**Toxoplasma gondii TGGT1_226730 aconitate hydratase**

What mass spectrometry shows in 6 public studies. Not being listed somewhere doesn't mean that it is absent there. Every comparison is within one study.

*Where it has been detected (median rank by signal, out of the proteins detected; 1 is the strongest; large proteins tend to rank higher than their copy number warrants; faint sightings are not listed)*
  tachyzoites	rank 85 of 4400 (3 studies, 73 to 160)
  cultured cells	rank 140 of 2600 (1 study)

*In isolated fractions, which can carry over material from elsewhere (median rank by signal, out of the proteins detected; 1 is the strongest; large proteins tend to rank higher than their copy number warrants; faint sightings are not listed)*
  tachyzoites, secreted proteins	rank 53 of 610 (1 study)
  tachyzoites, vesicle-depleted supernatant	rank 93 of 510 (1 study)

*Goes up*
  Toxoplasma gondii infection vs uninfected [cultured human cells]: quantified only in infected (n=6)